**PF3D7_0914000 (Pseudouridylate synthase, putative), Plasmodium falciparum**

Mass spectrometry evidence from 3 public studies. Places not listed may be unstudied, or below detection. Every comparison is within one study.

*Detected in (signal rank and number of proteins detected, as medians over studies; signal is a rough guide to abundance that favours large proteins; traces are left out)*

* asexual blood stage (Plasmodium falciparum with Homo sapiens)  #1100 of 5900 (1 study)
* cultured cells  #1800 of 3800 (2 studies, 1400 to 2200)
* gametocytes  #2500 of 4700 (1 study)